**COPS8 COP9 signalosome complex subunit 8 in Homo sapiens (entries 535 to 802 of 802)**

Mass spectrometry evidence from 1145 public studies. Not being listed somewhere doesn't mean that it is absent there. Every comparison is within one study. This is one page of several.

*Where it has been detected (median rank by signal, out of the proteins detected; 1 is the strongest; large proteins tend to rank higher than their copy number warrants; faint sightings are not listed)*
* valve interstitial cells: rank 3100 of 7600 (1 study)
* pancreatic tumor: rank 3100 of 7600 (3 studies, 1800 to 4400)
* LS1034 cells: rank 3100 of 7900 (1 study)
* perirhinal cortex: rank 2500 of 4900 (1 study)
* craniopharyngioma: rank 2100 of 3600 (1 study)
* pancreatic neuroendocrine neoplasm: rank 3000 of 7000 (1 study)
* SiHa cells (Homo sapiens with Human papillomavirus type 16): rank 2200 of 3900 (1 study)
* NCI-H660 cells: rank 3500 of 9500 (1 study)
* JHOC-5 cells: rank 3000 of 6900 (2 studies, 2400 to 3500)
* heart: rank 1900 of 2800 (5 studies, 530 to 2300)
* MEL202 R625G-DEG cells: rank 3200 of 7900 (1 study)
* brainstem: rank 2300 of 4000 (1 study)
* KG-1a cells: rank 2800 of 6000 (1 study)
* CD34+ hematopoietic stem/progenitor cells: rank 3000 of 7000 (1 study)
* exocrine pancreas parenchyma: rank 2800 of 5900 (1 study)
* A673 cells: rank 2800 of 5900 (2 studies, 1200 to 4300)
* lung: rank 2500 of 4700 (7 studies, 1300 to 3500)
* ARPE-19 cells: rank 2900 of 6600 (2 studies, 1500 to 4300)
* dermal lymphatic endothelial cells: rank 2500 of 4600 (1 study)
* MAST109 cells: rank 3400 of 8700 (1 study)
* HPNE cells: rank 2600 of 4900 (1 study)
* SU.86.86 cells: rank 3200 of 7900 (1 study)
* pelvis: rank 2700 of 5400 (1 study)
* KGN cells: rank 2300 of 4100 (3 studies, 1900 to 2500)
* ovarian clear cell carcinoma cells: rank 2900 of 6100 (1 study)
* ML-2 cells: rank 2800 of 5800 (1 study)
* tumor pericytes: rank 2700 of 5600 (1 study)
* OMM2.5 cells: rank 2100 of 3400 (1 study)
* Huh7 cells (Homo sapiens with Severe acute respiratory syndrome coronavirus 2): rank 2800 of 5900 (2 studies, 1700 to 3900)
* H1975 cells: rank 2000 of 3000 (1 study)
* MM6 cells: rank 2800 of 5900 (1 study)
* pluripotent stem cell-derived neurons: rank 2400 of 4100 (1 study)
* iPSC-derived cardiac cells: rank 3100 of 6800 (1 study)
* colon submucosa/wall: rank 2000 of 3000 (1 study)
* MD55A3 cells: rank 3300 of 7700 (1 study)
* hippocampal graft (Homo sapiens with Mus musculus): rank 3300 of 7600 (1 study)
* CuFi-5 cells: rank 2300 of 3700 (1 study)
* H9 embryonic stem cells: rank 2500 of 4600 (1 study)
* placenta barrier model: rank 3100 of 7000 (1 study)
* endothelial cells: rank 2500 of 4300 (1 study)
* VL-17A cells: rank 2900 of 6100 (1 study)
* JeKo-1 cells: rank 2800 of 5500 (1 study)
* oral squamous cell carcinoma: rank 2600 of 4600 (1 study)
* 293T cells (Homo sapiens with Severe acute respiratory syndrome coronavirus 2): rank 3300 of 7600 (1 study)
* JJN-3 cells: rank 3500 of 8400 (1 study)
* liver: rank 2600 of 4700 (11 studies, middle half 2100 to 2700)
* NCI-H929 cells: rank 3500 of 8500 (1 study)
* SIG-M5 cells: rank 2900 of 5800 (1 study)
* TEX cells: rank 3100 of 6800 (1 study)
* trophoblast stem cells: rank 2800 of 5200 (2 studies, 2700 to 2800)
* Hep3B2.1-7 cells: rank 3100 of 6600 (1 study)
* IGROV1 cells: rank 2800 of 5200 (1 study)
* honeycomb cyst airway: rank 2300 of 3500 (1 study)
* Mono-Mac-6 cells: rank 3000 of 6000 (1 study)
* placental villi (Homo sapiens with Zika virus): rank 2200 of 3200 (1 study)
* bronchial epithelial cells (Homo sapiens with Severe acute respiratory syndrome coronavirus 2): rank 2800 of 5400 (1 study)
* 451Lu cells: rank 2400 of 4000 (1 study)
* pancreatic duct-like organoids: rank 2800 of 5200 (2 studies, 2200 to 3400)
* naive pluripotent stem cells: rank 2500 of 4300 (1 study)
* colon: rank 2600 of 4400 (5 studies, 650 to 2800)
* U937 cells: rank 2800 of 5400 (6 studies, 1200 to 3800)
* A549 cells (Homo sapiens with Influenza A virus): rank 3300 of 7100 (4 studies, 950 to 5100)
* placental villi: rank 2200 of 3200 (1 study)
* iPSC-derived microglia: rank 3200 of 6700 (2 studies, 1800 to 4600)
* Caco-2 cells (Homo sapiens with Severe acute respiratory syndrome coronavirus 2): rank 2800 of 5100 (4 studies, 1600 to 3600)
* KYSE-270 cells: rank 3600 of 8300 (1 study)
* entorhinal cortex: rank 2700 of 4800 (1 study)
* THP-1 cells (Homo sapiens with Semliki Forest virus): rank 2800 of 4900 (1 study)
* SW480 and SW620 cells: rank 2400 of 3700 (1 study)
* neutrophils: rank 2500 of 4000 (2 studies, 2000 to 3000)
* HEK293T cells (Homo sapiens with Severe acute respiratory syndrome coronavirus 2): rank 2900 of 5200 (1 study)
* Caki-2 cells: rank 2300 of 3300 (1 study)
* bone marrow plasma cells: rank 2800 of 4900 (2 studies, 1600 to 4000)
* fibroblasts (Homo sapiens with Human betaherpesvirus 5): rank 3300 of 6900 (1 study)
* SKM-1 cells: rank 3100 of 6000 (1 study)
* luminal progenitor cells: rank 3000 of 5800 (1 study)
* C-28/I2 cells: rank 2500 of 3800 (1 study)
* BT-549 cells: rank 3100 of 5900 (4 studies, 1300 to 4100)
* bladder cancer cell lines: rank 2800 of 4900 (1 study)
* mammary xenograft tumor (Homo sapiens with Mus musculus): rank 3600 of 8100 (1 study)
* hepatic stellate cells: rank 3200 of 6400 (1 study)
* Mast97 cells: rank 3800 of 8700 (1 study)
* urothelial tumor cells: rank 2500 of 3700 (1 study)
* HD-MB03 cells: rank 2700 of 4300 (2 studies, 2500 to 2900)
* LX-2 cells: rank 3500 of 7300 (2 studies, 1800 to 5200)
* urothelial tumoroids: rank 2500 of 3800 (1 study)
* embryoid bodies: rank 2800 of 4700 (1 study)
* MCF7 and T47D cells: rank 3500 of 7400 (1 study)
* iPSC-derived astrocytes (Homo sapiens with JC polyomavirus): rank 3600 of 7600 (1 study)
* SD-1 cells: rank 3100 of 5700 (1 study)
* KCNR cells: rank 3900 of 8700 (1 study)
* hepatocytes: rank 2900 of 4800 (4 studies, 2100 to 3400)
* OE33 cells: rank 3100 of 5500 (1 study)
* NCI-H292 cells: rank 3200 of 6000 (1 study)
* fibroblasts (Homo sapiens with Murine respirovirus): rank 3600 of 7300 (1 study)
* KG-1 cells: rank 3300 of 6000 (1 study)
* Ewing sarcoma cells: rank 3600 of 7300 (1 study)
* Kasumi-1 cells: rank 2800 of 4500 (3 studies, 2300 to 3000)
* RS4;11 cells: rank 3200 of 5800 (1 study)
* bile duct: rank 2900 of 4600 (1 study)
* kidney cortex: rank 3400 of 6200 (1 study)
* NALM-6 cells: rank 3800 of 8100 (1 study)
* pancreatic stroma: rank 3100 of 5300 (1 study)
* EOL-1 cells: rank 3300 of 5900 (1 study)
* D283 Med cells: rank 4200 of 9600 (1 study)
* transplanted colon organoids: rank 2900 of 4700 (1 study)
* KMS-34 cells: rank 2900 of 4700 (1 study)
* patient-derived tumoroids: rank 3500 of 6600 (1 study)
* induced hepatocytes: rank 3300 of 5900 (1 study)
* low-grade serous ovarian carcinoma cell lines: rank 3200 of 5500 (1 study)
* retinal pigment epithelium: rank 3600 of 7100 (1 study)
* pleura: rank 3200 of 5500 (1 study)
* stem cell-derived cerebral organoids: rank 3200 of 5600 (1 study)
* aortic valve: rank 2700 of 3800 (1 study)
* acute myeloid leukemia cells: rank 2800 of 4300 (1 study)
* ovarian carcinoma: rank 2900 of 4400 (1 study)
* skull: rank 3100 of 5100 (1 study)
* Burkitt lymphoma tumor: rank 3000 of 4900 (1 study)
* astrocytes (Homo sapiens with Severe acute respiratory syndrome coronavirus 2): rank 3300 of 5600 (1 study)
* NCI-H1568 cells: rank 3800 of 7200 (1 study)
* 1BR3-hTERT cells: rank 3900 of 7400 (1 study)
* ME-1 cells: rank 3500 of 5800 (1 study)
* PL-21 cells: rank 3500 of 5700 (1 study)
* astrocytes (Homo sapiens with Human immunodeficiency virus 1 with Severe acute respiratory syndrome coronavirus 2): rank 3500 of 5600 (1 study)
* vertebra: rank 3500 of 5700 (1 study)
* iPSC-derived neuronal cells: rank 4100 of 7600 (1 study)
* dentate gyrus: rank 3300 of 4900 (1 study)
* PLB-985 cells: rank 3600 of 5900 (1 study)
* trophectoderm-like cells: rank 4400 of 8600 (1 study)
* U1 cells (Homo sapiens with Human immunodeficiency virus 1): rank 3800 of 6400 (1 study)
* GSC456 glioblastoma stem cells: rank 4000 of 7000 (1 study)
* kidney tubular epithelial cells: rank 4600 of 9200 (1 study)
* CA1 region of hippocampus: rank 3500 of 5300 (1 study)
* proximal tubular epithelial cells: rank 3900 of 6400 (1 study)
* pericytes (Homo sapiens with Severe acute respiratory syndrome coronavirus 2): rank 4000 of 6500 (1 study)
* N/TERT-1 keratinocytes: rank 4100 of 6900 (1 study)
* colon goblet cells: rank 4100 of 6800 (1 study)
* pericytes (Homo sapiens with Human immunodeficiency virus 1 with Severe acute respiratory syndrome coronavirus 2): rank 4000 of 6500 (1 study)
* KBM-7 cells: rank 4400 of 7500 (1 study)
* OV231 cells: rank 4300 of 7200 (1 study)
* osteosarcoma cells: rank 4200 of 7100 (1 study)
* KM12C cells: rank 4200 of 6800 (1 study)
* Huh7 cells (Homo sapiens with SARS coronavirus): rank 4100 of 6500 (1 study)
* LNCaP AI cells: rank 4200 of 6700 (1 study)
* colorectal cancer organoids: rank 4000 of 6200 (1 study)
* giant cell tumor of bone cells: rank 4300 of 7000 (1 study)
* K029A cells: rank 4300 of 6600 (1 study)
* osteoblasts: rank 4600 of 7100 (1 study)
* KM12SM cells: rank 4500 of 6700 (1 study)
* THP-1 macrophages (Homo sapiens with Vaccinia virus): rank 4700 of 7200 (1 study)
* OCI-Ly1 cells: rank 4900 of 7900 (1 study)
* pericytes: rank 4500 of 6500 (1 study)
* cervical squamous cell carcinoma cells: rank 4400 of 6300 (1 study)
* A549-hACE2 cells: rank 4600 of 6700 (1 study)
* A549-hACE2 cells (Homo sapiens with Severe acute respiratory syndrome coronavirus 2): rank 4600 of 6700 (1 study)
* iPSC-derived retinal pigment epithelium: rank 4900 of 7600 (1 study)
* synovial membrane: rank 4700 of 7000 (1 study)

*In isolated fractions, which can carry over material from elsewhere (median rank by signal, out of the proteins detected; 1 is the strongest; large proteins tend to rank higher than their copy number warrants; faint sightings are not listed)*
* IMR-90 cells, soluble fraction: rank 550 of 7100 (1 study)
* NCI-H358 cells in decellularized lung scaffold, extracellular matrix extract (Homo sapiens with Rattus norvegicus): rank 550 of 3000 (1 study)
* HEK293F cells, cytoplasm: rank 850 of 5700 (1 study)
* rhabdomyosarcoma cells, membranes: rank 810 of 4500 (1 study)
* HEK293F cells, cytosol: rank 660 of 2900 (1 study)
* NGP cells, plasma membrane: rank 950 of 5500 (1 study)
* LNCaP cells, extracellular vesicles: rank 830 of 3800 (1 study)
* BLaER1 cells, chromatin: rank 960 of 4800 (1 study)
* Jurkat cells, extracellular vesicles: rank 870 of 3600 (1 study)
* umbilical vein endothelial cells, mitochondria (Homo sapiens with Acinetobacter baumannii): rank 750 of 2600 (1 study)
* iPSC-derived astrocytes, culture medium: rank 840 of 3100 (1 study)
* iPSC-derived motor neurons, synaptosomes: rank 900 of 3300 (1 study)
* SW480 cells, culture medium: rank 1200 of 5100 (1 study)
* MDA-MB-231 cells, cytosol: rank 1100 of 4200 (1 study)
* engineered vascular tissue, soluble extract: rank 1500 of 8100 (1 study)
* HEK293 cells, soluble fraction: rank 1200 of 4300 (1 study)
* NB-EBC1 cells, plasma membrane: rank 1400 of 5000 (1 study)
* foreskin fibroblasts, cytoplasm: rank 1500 of 5900 (1 study)
* neuroblastoma xenograft, plasma membrane: rank 1300 of 4300 (1 study)
* IMR-90 cells, insoluble fraction: rank 1900 of 7300 (1 study)
* engineered vascular tissue, ECM-enriched extract (guanidine): rank 2200 of 7800 (1 study)

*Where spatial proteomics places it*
* cytosol: U2OS cells, NCI-H2009 cells, HEK293 cells, SGBS adipocytes, iPSC-CMs, CFBE41o- cells, A549 cells
* cytosol, including cytoskeleton: HCC827 cells

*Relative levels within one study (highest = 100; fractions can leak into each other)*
* cortical neurons 100, neural progenitor cells 44, induced pluripotent stem cells 21
* liver sinusoidal endothelial cells 100, hepatic stellate cells 50, hepatocytes 45, Kupffer cells 19
* SET-2 cells 100, NB4 cells 66, HEL92.1.7 cells 65, OCI-AML3 cells 60, down to PLB-985 cells 24
* RPE1 cells 100, U2OS cells 58, HEK293T cells 57, HCT116 cells 28
* SNU-182 cells 100, PH5CH hepatocytes 91, SNU-387 cells 90, HLE cells 87, down to PLC/PRF/5 cells 43
* HPAC cells 100, Panc 10.05 cells 52, MIA PaCa-2 cells 49, PANC-1 cells 41, down to SW1990 cells 24
* PH5CM-LTb1 cells 100, PH5CH-LTm cells 96, SNU-182 cells 93, PH5CH cells 84, down to PLC/PRF/5 cells 40
* fractions of HEK293T cells: whole 100, microsomes 85, REEP5-positive ER membrane vesicles 46

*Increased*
* human A375 melanoma cells; tunicamycin vs untreated, in parental cells: quantified only in parental tunicamycin (n=3, technical repeats)
* human Calu-3 cells; SARS-CoV-2 infection (24 h) vs mock: 1.3× (n=3)
* cortical neurons differentiated from human induced pluripotent stem cells vs neural progenitor cells differentiated from human induced pluripotent stem cells; neurons vs neural progenitor cells: 2.1× (n=6)
* human HEK293T cells; MG132 vs DMSO in cysteine-free medium: 1.8× (n=4)
* immature hepatocytes (day 16 of differentiation) derived from human embryonic stem cells; HNF4A DNA-binding domain deletion vs wild type, at day 16: 2× (n=4)
* proliferative early-passage human IMR90 lung fibroblasts; Inflachromene (5 days) vs untreated: 1.6× (n=3)
* human H9 embryonic stem cell-derived induced neurons at day 12 of differentiation; FAM134C-GFP rescue vs double knockout without rescue: 1.6× (n=3)
* human H9 embryonic stem cell-derived induced neurons at day 20 of differentiation; ATG12 knockout vs wild type: 1.3× (n=4)
* human KOLF2.1J iPSCs differentiated into neurons in culture; day 14 of neuronal differentiation vs undifferentiated iPSCs: 1.6× (n=5)
* human K029A melanoma cells; chronic BRAF-inhibitor resistant vs parental, both DMSO-treated: 1.5× (n=3)
* lysosomes isolated by Lyso-IP from human K562 CRISPRi cells (total lysosomal extract); ATP6V1E1 knockdown vs non-targeting control: 1.6× (n=3)
* WHO grade I meningioma tumour tissue from patients; formalin-fixed paraffin-embedded vs fresh frozen preservation: 2.7× (n=8)
* formalin-fixed paraffin-embedded soft tissue sarcoma tumours from patients; synovial sarcoma vs undifferentiated pleomorphic sarcoma: 1.5× (n=8)
* tissue-engineered human veins; reconditioning with whole blood vs decellularized: 2.4× (n=15)

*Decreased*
* migrasomes purified from human 786-O renal carcinoma cells; ITM2B knockdown vs control: 1.7× (n=3)
* human bone marrow-derived mesenchymal stromal cells expanded in culture; adipogenic differentiation (14 days) vs undifferentiated: 2.5× (n=5)
* human bone marrow reticulocytes vs human circulating reticulocytes isolated from peripheral blood; bone marrow (immature) reticulocytes vs circulating reticulocytes: 1.8× (n=4)
* 10-week cortical organoids differentiated from human induced pluripotent stem cells vs human induced pluripotent stem cells (UCLiOO017-A-1 line); cortical organoids (BrainPhys medium) vs undifferentiated iPSCs: 1.9× (n=3)
* normal human dermal fibroblasts cultured in vitro; conversion into adipocyte-like cells vs non-converted fibroblasts: 3.9× (n=6)
* adipocytes differentiated in culture from stromal vascular fraction cells of human subcutaneous adipose tissue; rosiglitazone vs solvent control: 1.5× (n=7)
* microdissected parenchymal regions of pancreas from pancreatic ductal adenocarcinoma patients; neoplastic parenchyma vs histologically healthy acinar parenchyma: 1.6× (n=9)
* human HEK293 cells; MRPS27 knockout vs wild type: 1.7× (n=4)
* human induced pluripotent stem cells undergoing hepatogenic differentiation; day 12 of hepatogenic differentiation vs day 0 undifferentiated: 1.6× (n=4)
* human induced pluripotent stem cells undergoing hepatogenic differentiation; day 12 of HC3X differentiation vs day 0 undifferentiated: 2× (n=4)
* human induced pluripotent stem cells undergoing hepatogenic differentiation; day 20 of HC3X differentiation vs day 0 undifferentiated: 1.6× (n=4)
* human HMC3 microglial cells; narciclasine (24 h) vs DMSO: 1.6× (n=3)
* human HMC3 microglial cells; Torin2 (24 h) vs DMSO: 1.7× (n=3)
* human HT-29 colorectal adenocarcinoma cells; 25 µM mitragynine (24 h) vs DMSO vehicle: quantified only in vehicle control (n=5)
* human HT-29 colorectal adenocarcinoma cells; 50 µM mitragynine (24 h) vs DMSO vehicle: quantified only in vehicle control (n=5)
* human iPSC-derived cardiomyocytes; day 60 vs day 5 of maturation, cTnC D65A mutant: 3.2× (n=3)
* human NGN3-inducible iPSC-derived neurons (NGN3m line) differentiated in culture; day 5 vs day 0 of doxycycline-induced NGN3 differentiation: 1.7× (n=3)
* human Ff-I01 iPSCs differentiated into hepatocyte-like cells in 2D culture; day 7 of differentiation vs day 0 iPSCs: 2.1× (n=3)
* human Ff-I01 iPSCs differentiated into hepatocyte-like cells in 2D culture; day 9 of differentiation vs day 0 iPSCs: 2× (n=3)
* human Ff-I01 iPSCs differentiated into hepatocyte-like cells in 2D culture; day 11 of differentiation vs day 0 iPSCs: 2.4× (n=3)
* human Ff-I01 iPSCs differentiated into hepatocyte-like cells in 2D culture; day 13 of differentiation vs day 0 iPSCs: 3.1× (n=3); this study has 2 more such comparisons
* serum-free culture medium of human MDA-MB-231 breast cancer cells; palbociclib (7 days) vs DMSO: 1.4× (n=3)
* conditioned medium of human pancreatic stellate cells; SHP099 vs DMSO: 2.8× (n=3)
* human SH-SY5Y neuroblastoma cells infected with Trypanosoma cruzi; ST8Sia2 siRNA silencing vs transfection reagent alone, both infected with T. cruzi: 1.5× (n=3)
* human SH-SY5Y neuroblastoma cells; retinoic acid in 3% FBS for 6 days vs undifferentiated: 1.6× (n=3)
* human SKOV3-IP1 ovarian cancer cells; 500 nM decitabine vs untreated: 1.8× (n=3)
* human U1 promonocytic cells latently infected with HIV-1; prostratin vs untreated: 1.4× (n=3)
* human U1 promonocytic cells latently infected with HIV-1; DON plus prostratin vs untreated: 1.4× (n=3)

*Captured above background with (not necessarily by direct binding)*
* anti-GFP pull-downs from human 293 cells; GFP-USP11(C318S) pull-down vs GFP alone: quantified only in USP11 C318S (n=3)
* anti-FLAG pull-downs from human BT-12 atypical teratoid rhabdoid tumor cells; 3xFLAG-AMBRA1 pull-down vs 3xFLAG alone, both with pevonedistat: 3.6× (n=5)
* anti-FLAG pull-downs from human CHLA-266 atypical teratoid rhabdoid tumor cells; 3xFLAG-AMBRA1 pull-down vs 3xFLAG alone, both with pevonedistat: quantified only in CHLA266 AMBRA1 inhibitor (n=5)
* anti-V5 pull-downs from human COV318 ovarian cancer cells; V5-CT45 pull-down vs V5 alone: quantified only in COV318 V5-CT45 (n=3)
* GFP-Trap pull-downs from chromatin-enriched extracts of human HCT116 cells; CSA-mClover pull-down vs untagged parental cell pull-down: 76× (n=6)
* GFP-Trap pull-downs from chromatin-enriched extracts of human HCT116 cells; CSA-mClover pull-down vs untagged parental cell pull-down, untreated cells: 44× (n=2)
* affinity enrichments from human HEK293 cell extracts; non-hydrolyzable pS65-ubiquitin bait vs empty beads: quantified only in nh-pUb (n=3)
* Strep-Tactin pull-downs from human HEK293T cell lysate; ubiquitin pull-down vs empty beads: 4.1× (n=3)
* streptavidin pull-downs from human HEK293T (Flp-In T-REx 293) cells with tetracycline-induced expression of the biotin ligase BirA*, grown with biotin; PSMA4-BirA* pull-down vs BirA* alone: 7× (n=4)
* anti-V5 pull-downs from human OVCAR5 ovarian cancer cells; V5-CT45 pull-down vs V5 alone: quantified only in OVCAR5 V5-CT45 (n=3)
* streptavidin pull-downs from patient-derived glioblastoma culture U3017MG; surface-biotinylated capture vs control capture, hypoxia: quantified only in Surface hypoxia (n=3)
* streptavidin pull-downs from human RPMI8226 cells expressing TurboID-CSN5; TurboID-CSN5 with biotin vs without biotin: 7.2× (n=3)
* anti-FLAG pull-downs from human SW480 colon cancer cells; Flag-Tet2CD pull-down vs empty vector pull-down: quantified only in SW480 Tet2CD (n=3, technical repeats)

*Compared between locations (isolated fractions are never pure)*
* washed milk fat globules from human breast milk; milk fat globule membrane fraction vs intact milk fat globules: 2.9× lower (n=12)
* Homo sapiens CD4+ T cells; nucleus vs cytosol, resting cells: 3.1× lower (n=3)
* Homo sapiens CD4+ T cells; membrane/organelle fraction vs cytosol, resting cells: 1.9× lower (n=3)
* cortical brain tissue of healthy adult humans; isolated cerebral vessels vs bulk cortical tissue: 3.9× lower (n=4)
* Homo sapiens cultured cells; nucleus vs cytoplasm in mock-infected cells: 1.7× lower (n=4)
* Homo sapiens; cultured fibroblasts vs cultured keratinocytes: 1.8× higher (n=5)
* conditioned medium of human DiFi colorectal cancer cells; exomeres vs extracellular vesicle pellet, 2D culture: 4.1× higher (n=3)
* Homo sapiens; foreskin fibroblasts vs H9 embryonic stem cells: 1.5× higher (n=3)
* Homo sapiens foreskin fibroblasts; nuclear vs cytoplasmic fraction, mock-infected: 2× lower (n=3)
* Homo sapiens HEK293F cells; nuclear fraction vs cytoplasmic fraction: 2× lower (n=4)
* Homo sapiens; HepG2 cells vs PH5CH hepatocytes: 1.7× lower (n=3)
* Homo sapiens; Huh-7 Lunet hepatoma cells vs HEK293 cells: 1.6× lower (n=4)
* Homo sapiens; liver sinusoidal endothelial cells vs hepatocytes: 2.2× higher (n=3)
* Homo sapiens; MCF-7 vs HEK293 cells: 1.9× lower (n=3)
* human neural stem cells; nucleus vs cytosol: 1.8× lower (n=4)
* Homo sapiens; PC3 vs 22RV1 cells, both vehicle controls in full medium: 2.7× lower (n=2)
* Homo sapiens trophectoderm stem cells; extruded nanovesicles vs whole cell lysate: 3.9× lower (n=5)

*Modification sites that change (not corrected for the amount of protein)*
* S175 phosphorylation (Q99627): human OVCAR5 ovarian cancer cells; cisplatin for 24 h vs untreated, V5 control cells: quantified only in V5 untreated (n=4)
* S175 phosphorylation (Q99627): human OVCAR5 ovarian cancer cells; cisplatin for 24 h vs untreated, V5-CT45 cells: quantified only in CT45 untreated (n=4)
* S175 phosphorylation (Q99627): human pancreatic ductal adenocarcinoma cells; copanlisib plus subasumstat (24 h) vs vehicle control (24 h): 2.3× lower (n=3)
* S175 phosphorylation (Q99627): human retinal pigment epithelial cells; USP7 inhibitor (2 h) vs untreated: 3.9× lower (n=3)
* S175 phosphorylation (Q99627): human retinal pigment epithelial cells; USP7 inhibitor (4 h) vs untreated: 3.3× lower (n=2)
* S175 phosphorylation (Q99627): human retinal pigment epithelial cells; okadaic acid vs untreated: 1.7× lower (n=3)
* S175 phosphorylation (Q99627): human RPE-1 retinal pigment epithelial cells; DYRK1A(WT)-SFB overexpression vs parental: 1.5× lower (n=4)
* S175 phosphorylation (Q99627): human RPE-1 retinal pigment epithelial cells; kinase-dead DYRK1A(K188R)-SFB vs wild-type DYRK1A-SFB overexpression: 1.5× higher (n=4)